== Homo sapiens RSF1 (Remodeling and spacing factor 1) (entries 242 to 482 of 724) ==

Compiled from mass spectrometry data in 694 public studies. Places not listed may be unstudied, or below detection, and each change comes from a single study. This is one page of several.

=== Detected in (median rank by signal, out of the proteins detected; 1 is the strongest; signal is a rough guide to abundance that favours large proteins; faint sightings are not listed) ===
  AML blasts [#2400 of 5800 (2 studies, 2000 to 2900)]
  SK-MEL-239 cells [#2200 of 4700 (1 study)]
  SK-MEL-147 cells [#2900 of 8000 (1 study)]
  OCI-AML2 cells [#2500 of 6100 (1 study)]
  RD cells [#2800 of 7700 (2 studies, 2300 to 3400)]
  P12-ICHIKAWA cells [#1900 of 3300 (1 study)]
  HBLAK cells [#1600 of 2400 (1 study)]
  HFF-1 cells (Homo sapiens with Human betaherpesvirus 5) [#2300 of 5100 (1 study)]
  lung [#3100 of 8800 (3 studies, 1100 to 3200)]
  Expi293F cells [#1900 of 3400 (1 study)]
  AsPC-1 cells [#2700 of 6700 (1 study)]
  AC16 cells (Homo sapiens with Severe acute respiratory syndrome coronavirus 2) [#2200 of 4400 (1 study)]
  OPM-2 cells [#3000 of 8100 (1 study)]
  OCI-AML3 cells [#2600 of 6000 (1 study)]
  MEG-01 cells [#2800 of 7300 (2 studies)]
  EOL-1 cells [#2500 of 5900 (1 study)]
  SiHa cells (Homo sapiens with Human papillomavirus type 16) [#2100 of 3900 (1 study)]
  ALL-SIL cells [#1900 of 3300 (1 study)]
  trophoblast stem cells [#2200 of 4400 (1 study)]
  PNT1A cells [#2400 of 5300 (1 study)]
  SW480 cells [#3000 of 7900 (5 studies, 1800 to 4200)]
  A375 cells [#2600 of 6100 (11 studies, middle half 1800 to 3100)]
  osteosarcoma cells [#2900 of 7100 (1 study)]
  metastatic pancreatic ductal adenocarcinoma tumor [#2800 of 7000 (1 study)]
  DKFZ-BT66 cells [#2600 of 5700 (1 study)]
  A549-ACE2 cells [#2400 of 5100 (1 study)]
  SK-N-BE(2)-C cells [#2300 of 4700 (1 study)]
  glioblastoma stem cells [#1700 of 2500 (1 study)]
  T47D cells [#2600 of 5700 (4 studies, 1600 to 3300)]
  spleen [#1900 of 3200 (1 study)]
  BLM cells [#3000 of 7700 (1 study)]
  BE(2)-C cells [#2500 of 5400 (2 studies, 2000 to 3100)]
  T24 cells [#3000 of 7700 (2 studies, 2400 to 3700)]
  NCI-H292 cells [#2700 of 6000 (1 study)]
  pancreatic stellate cells [#2200 of 4200 (1 study)]
  Kasumi-1 cells [#2500 of 5000 (2 studies, 2300 to 2600)]
  A431 cells [#3100 of 7900 (3 studies, 1600 to 3900)]
  A2780 cells [#3000 of 7300 (3 studies, 2200 to 3100)]
  H4 cells [#2500 of 5100 (1 study)]
  KGN cells [#2200 of 4100 (1 study)]
  peripheral blood leukocytes [#2200 of 4100 (1 study)]
  LGG275 astrocytoma cells [#2500 of 5300 (1 study)]
  ML-2 cells [#2700 of 5800 (1 study)]
  OCI-AML5 cells [#2700 of 5900 (1 study)]
  ChiPS4 cells [#2200 of 3900 (1 study)]
  WPMY-1 cells [#1900 of 3100 (1 study)]
  iPSC-derived myoblasts [#2700 of 5700 (1 study)]
  LM3 cells [#2600 of 5300 (1 study)]
  iPSC-derived cortical neurons [#2600 of 5500 (2 studies, 2200 to 3000)]
  SD-1 cells [#2700 of 5700 (1 study)]
  SUM159PT cells [#2700 of 6000 (4 studies, 1700 to 3700)]
  K562 cells [#2900 of 6500 (18 studies, middle half 2100 to 3400)]
  92-1 cells [#1900 of 2900 (1 study)]
  UM-UC-3 cells [#2300 of 4100 (2 studies, 2200 to 2400)]
  UPMM2 cells [#1900 of 3000 (1 study)]
  A549 cells (Homo sapiens with Influenza B virus) [#2600 of 5300 (1 study)]
  medulloblastoma tumor [#3300 of 8300 (1 study)]
  CD4+ T cells [#3200 of 7700 (2 studies, 2300 to 4100)]
  NCI-H1975 cells [#3200 of 7900 (1 study)]
  cancer-associated fibroblasts [#3000 of 6700 (2 studies, 1600 to 4300)]
  BeWo b30 cells [#2300 of 4000 (1 study)]
  OMM2.3 cells [#2100 of 3300 (1 study)]
  BJ-5ta cells [#2900 of 6400 (1 study)]
  KARPAS-45 cells [#2100 of 3400 (1 study)]
  KMS-34 cells [#2500 of 4700 (1 study)]
  glioma stem cells [#3300 of 8500 (2 studies, 1800 to 4900)]
  MelJuSo cells [#2600 of 5000 (2 studies, 2200 to 3000)]
  CD8+ CAR-T cells [#2900 of 6400 (1 study)]
  PLB-985 cells [#2800 of 5900 (1 study)]
  mobilized peripheral blood CD34+ cells [#3300 of 8300 (1 study)]
  thymus [#2000 of 3100 (1 study)]
  luminal progenitor cells [#2800 of 5800 (1 study)]
  C-28/I2 cells [#2300 of 3800 (1 study)]
  valve interstitial cells [#3200 of 7600 (1 study)]
  skin fibroblasts [#2900 of 6400 (2 studies, 2000 to 3900)]
  MD55A3 cells [#3200 of 7700 (1 study)]
  teratoma [#2200 of 3400 (1 study)]
  A549 cells (Homo sapiens with Influenza A virus) [#3100 of 7100 (4 studies, 980 to 3800)]
  OKF6/TERT1 cells [#2400 of 4100 (1 study)]
  coronary artery endothelial cells [#2600 of 4800 (2 studies, 2200 to 2900)]
  OV81.2 cells [#3100 of 7200 (1 study)]
  PEER cells [#2200 of 3400 (1 study)]
  THP-1 cells [#2900 of 6100 (8 studies, middle half 2600 to 3200)]
  memory T cells [#2800 of 5500 (1 study)]
  Capan-2 cells [#2600 of 4900 (1 study)]
  glioblastoma primary cells [#2100 of 3200 (1 study)]
  HCCLM3 cells [#2900 of 5800 (1 study)]
  SK-MEL-28 cells [#3900 of 11000 (1 study)]
  SK-OV-3 cells [#2300 of 3900 (3 studies, 1300 to 3300)]
  SIG-M5 cells [#2900 of 5800 (1 study)]
  iPSC-derived cardiomyocyte differentiation culture [#2500 of 4400 (1 study)]
  PeTa cells [#2300 of 3700 (1 study)]
  MFM223 and MDA-MB-231 cells [#3100 of 6900 (1 study)]
  colon cancer cells [#3000 of 6100 (1 study)]
  BT40 cells [#2600 of 4600 (1 study)]
  peripheral blood mononuclear cells [#3000 of 6100 (4 studies, 1900 to 4600)]
  THP-1 macrophages [#2800 of 5500 (3 studies, 2300 to 3200)]
  cholangiocytes [#3300 of 7500 (1 study)]
  HFF-1 cells [#3300 of 7200 (2 studies, 2800 to 3700)]
  HSB-2 cells [#2200 of 3300 (1 study)]
  breast tumor [#2500 of 4100 (3 studies, 2200 to 3100)]
  HPAF-II cells [#2700 of 4900 (1 study)]
  naive T cells [#2800 of 5400 (1 study)]
  HT-29 cells [#3300 of 7500 (5 studies, 680 to 4700)]
  patient-derived glioblastoma cells [#2500 of 4100 (1 study)]
  MV4-11 cells [#3400 of 7700 (2 studies, 2400 to 4400)]
  OE33 cells [#2400 of 3700 (1 study)]
  HPB-ALL cells [#2200 of 3200 (1 study)]
  MOLM-13 cells [#3400 of 7600 (2 studies, 2500 to 4400)]
  pluripotent stem cells [#2900 of 5600 (1 study)]
  granulosa cells [#2800 of 5200 (2 studies, 2300 to 3400)]
  mammary epithelial and breast cancer cell lines [#2600 of 4300 (1 study)]
  U251 cells [#2900 of 5400 (3 studies, 2400 to 5400)]
  T-REx-293 cells [#3300 of 7100 (2 studies, 2900 to 3800)]
  A549 cells (Homo sapiens with Severe acute respiratory syndrome coronavirus 2) [#2700 of 4500 (3 studies, 930 to 2800)]
  SCaBER cells [#2900 of 5400 (1 study)]
  RPTEC/TERT1 cells [#2500 of 4000 (1 study)]
  KURAMOCHI cells [#2800 of 5100 (1 study)]
  A549-ACE2 cells (Homo sapiens with Severe acute respiratory syndrome coronavirus 2) [#2800 of 5000 (2 studies, 2500 to 3200)]
  keratinocytes [#2600 of 4200 (2 studies, 2600 to 2700)]
  low-grade serous ovarian carcinoma cell lines [#3000 of 5500 (1 study)]
  bone marrow plasma cells [#3100 of 5900 (1 study)]
  A549-hACE2 cells (Homo sapiens with Severe acute respiratory syndrome coronavirus 2) [#3300 of 6700 (1 study)]
  HUVEC-CS cells [#3100 of 5900 (1 study)]
  pancreatic islets [#3400 of 6900 (1 study)]
  A549-hACE2 cells [#3300 of 6700 (1 study)]
  IGROV1 cells [#2900 of 5200 (1 study)]
  Jurkat cells [#3400 of 7000 (8 studies, middle half 2600 to 4400)]
  CCRF-CEM cells [#2500 of 3600 (1 study)]
  imBMEP-A cells [#2400 of 3500 (1 study)]
  A-498 cells [#3500 of 7400 (1 study)]
  cerebellum [#2500 of 3700 (1 study)]
  pancreatic cancer cell lines [#2400 of 3500 (1 study)]
  T cells [#2800 of 4600 (2 studies, 2500 to 3100)]
  HL-60 cells [#3100 of 5700 (3 studies, 1900 to 3200)]
  143B cells [#2800 of 4500 (1 study)]
  gingival fibroblasts (Homo sapiens with Human alphaherpesvirus 1) [#3000 of 5200 (1 study)]
  CaOV3 cells [#3000 of 5000 (1 study)]
  colorectal cancer organoids [#3300 of 6300 (2 studies, 2200 to 4500)]
  SK-BR-3 cells [#3200 of 5700 (2 studies, 2900 to 3400)]
  PSN1 cells [#4000 of 8900 (1 study)]
  AML cells [#3100 of 5400 (2 studies, 3000 to 3200)]
  giant cell tumor of bone cells [#3500 of 7000 (1 study)]
  DLD-1 cells [#2600 of 3800 (7 studies, 1000 to 3300)]
  A375R cells [#3200 of 5600 (1 study)]
  NCI-H2030 cells [#3300 of 6200 (1 study)]
  iPSC-derived astrocytes [#3500 of 6800 (4 studies, 1400 to 4100)]
  LPS141 cells [#3500 of 6600 (1 study)]
  MKL-1 cells (Homo sapiens with Merkel cell polyomavirus) [#2700 of 3900 (1 study)]
  KG-1 cells [#3300 of 6000 (1 study)]
  leukemic stem/progenitor cells [#3800 of 7800 (1 study)]
  CD4+CCR6+ T cells [#3100 of 5000 (1 study)]
  umbilical vein endothelial cells [#3300 of 5900 (2 studies, 3100 to 3600)]
  HD-MB03 cells [#2900 of 4300 (2 studies, 2400 to 3300)]
  ovarian tumor [#3700 of 7300 (3 studies, 2600 to 6000)]
  placenta barrier model [#3700 of 7000 (1 study)]
  colorectal tumor [#4400 of 10000 (1 study)]
  brain organoids (Homo sapiens with Oropouche virus) [#3200 of 5200 (1 study)]
  LS174T cells [#3000 of 4700 (2 studies, 2400 to 3700)]
  MUTZ-3 cells [#2800 of 4200 (1 study)]
  HUVEC [#4100 of 8500 (3 studies, 2400 to 4700)]
  MCF10A cells [#3800 of 7200 (5 studies, 2700 to 4400)]
  OVSAHO cells [#3100 of 5000 (1 study)]
  bone marrow mesenchymal stem cells [#3700 of 7100 (1 study)]
  HPNE cells [#3100 of 4900 (1 study)]
  HepG2 cells [#3900 of 7800 (11 studies, middle half 2900 to 4400)]
  RPMI-8226 cells [#3500 of 6200 (2 studies, 3000 to 4000)]
  BT-474 cells [#3300 of 5600 (3 studies, 2600 to 4200)]
  colon organoids [#3900 of 7500 (1 study)]
  trophectoderm-like cells [#4200 of 8600 (1 study)]
  HMy2.C1R cells [#4000 of 7700 (1 study)]
  SK-MEL-2 cells [#3700 of 6600 (1 study)]
  A549-ACE2 cells (Homo sapiens with Severe acute respiratory syndrome-related coronavirus) [#3200 of 4800 (1 study)]
  liver sinusoidal endothelial cells [#3800 of 6800 (1 study)]
  EA.hy926 cells [#4100 of 7900 (2 studies, 3800 to 4300)]
  AMO-1 cells [#3300 of 5300 (1 study)]
  U-87 MG cells [#4100 of 7900 (2 studies, 3300 to 4900)]
  WM239A cells [#3900 of 7200 (1 study)]
  EGI-1 cells [#3600 of 5800 (1 study)]
  Burkitt lymphoma tumor [#3300 of 4900 (1 study)]
  HEK293 Flp-In cells [#4400 of 8400 (1 study)]
  prostate cancer organoids [#4000 of 7100 (1 study)]
  osteoblasts [#4000 of 7100 (1 study)]
  melanoma [#4100 of 7300 (1 study)]
  articular chondrocytes [#4100 of 7200 (1 study)]
  exocrine pancreas [#4000 of 6700 (1 study)]
  head and neck squamous cell carcinoma tumor [#4600 of 9200 (1 study)]
  tumor pericytes [#3600 of 5600 (1 study)]
  H1299 cells [#4200 of 7500 (2 studies, 3900 to 4500)]
  pancreas [#3900 of 6200 (1 study)]
  synovial fibroblasts [#3900 of 6000 (1 study)]
  bone marrow mesenchymal stromal cells [#3800 of 5800 (1 study)]
  brain endothelial cells [#4700 of 8500 (1 study)]
  SKOV3-IP1 cells [#4000 of 6300 (1 study)]
  dermal fibroblasts [#3900 of 5900 (3 studies, 2100 to 4300)]
  kidney endothelial cells [#4800 of 8500 (1 study)]
  NCI-H660 cells [#5100 of 9500 (1 study)]
  SW1463 cells [#4900 of 8600 (1 study)]
  OECM-1 cells [#4300 of 6700 (1 study)]
  lung endothelial cells [#4900 of 8500 (1 study)]
  thoracic aorta [#4400 of 6800 (1 study)]
  brain [#4300 of 6300 (1 study)]
  enteroids [#4300 of 6300 (1 study)]
  aortic endothelial cells [#5100 of 8600 (1 study)]
  endothelial colony forming cells [#5100 of 8300 (1 study)]
  kidney tubulointerstitium [#4600 of 6800 (1 study)]
  cardiac endothelial cells [#5200 of 8400 (1 study)]
  iPSC-derived dopaminergic neurons [#5600 of 8800 (1 study)]
  liver endothelial cells [#5500 of 8400 (1 study)]
  blood outgrowth endothelial cells [#5600 of 8300 (1 study)]

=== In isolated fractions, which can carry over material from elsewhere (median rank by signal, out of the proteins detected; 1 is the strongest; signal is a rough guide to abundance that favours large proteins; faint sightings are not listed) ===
  MDS-L cells, nucleus [#88 of 2400 (1 study)]
  Huh7 cells, nucleus [#240 of 4200 (1 study)]
  RPE1 cells, chromatin [#270 of 4600 (1 study)]
  fibroblasts, nucleus [#370 of 6600 (1 study)]
  fibroblasts, nucleus (Homo sapiens with Murine respirovirus) [#380 of 6600 (1 study)]
  BLaER1 cells, chromatin [#420 of 4800 (1 study)]
  U2OS cells, chromatin [#420 of 3600 (2 studies, 290 to 550)]
  HEK293 cells, chromatin [#600 of 4500 (1 study)]
  U2OS cells, microtubule-enriched residue [#600 of 2800 (1 study)]
  HEK293F cells, nucleus [#840 of 5100 (1 study)]
  HCT116 cells, nucleus [#620 of 2700 (1 study)]
  pancreatic cancer cell lines, culture medium [#810 of 4100 (1 study)]
  colorectal cancer cell lines, culture medium [#860 of 4100 (1 study)]
  HEK293 cells, Sarkosyl-soluble fraction [#780 of 3300 (1 study)]
  lung cancer cell lines, culture medium [#920 of 4100 (1 study)]
  kidney organoids, extracellular matrix [#860 of 3500 (1 study)]
  KBM-7 cells, chromatin [#830 of 3200 (1 study)]
  cancer-associated fibroblasts, culture medium [#970 of 4100 (1 study)]
  foreskin fibroblasts, nucleus [#1100 of 4500 (1 study)]
  naive pluripotent stem cells, chromatin [#1400 of 5600 (1 study)]
  LS1034 cells, culture medium [#1600 of 5700 (1 study)]

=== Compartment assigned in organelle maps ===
  nucleus [NCI-H1975 cells, NCI-H2009 cells, NCI-H727 cells, U2OS cells, HEK293 cells, SGBS preadipocytes, iNeurons]
  nucleus, including nucleolus [HCC827 cells, MCF7 cells, NCI-H322 cells, U251 cells]

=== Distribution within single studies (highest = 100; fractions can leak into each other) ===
  biliary tract cancer cell lines 100, endometrium cancer cell lines 81, bone cancer cell lines 76, pancreas cancer cell lines 67, down to kidney cancer cell lines 34
  HCC1569 cells 100, HCC1187 cells 86, MCF7 cells 77, LCC2 cells 69, down to SK-BR-3 cells 44
  HCC1599 cells 100, HCC1937 cells 70, HCC2157 cells 69, MDA-MB-453 cells 65, down to MDA-MB-231 cells 44
  embryoid bodies 100, induced pluripotent stem cells 87, foreskin fibroblasts 53
  embryoid bodies 100, embryonic stem cells 86, foreskin fibroblasts 56
  KG-1a cells 100, SET-2 cells 96, ME-1 cells 64, HEL92.1.7 cells 58, down to KG-1 cells 20
  RPMI-7951 cells 100, A375 cells 87, SK-MEL-1 cells 83, SK-MEL-3 cells 83, down to SH-4 cells 32
  TT cells 100, SU.86.86 cells 60, KYSE-270 cells 57, COR-L24 cells 39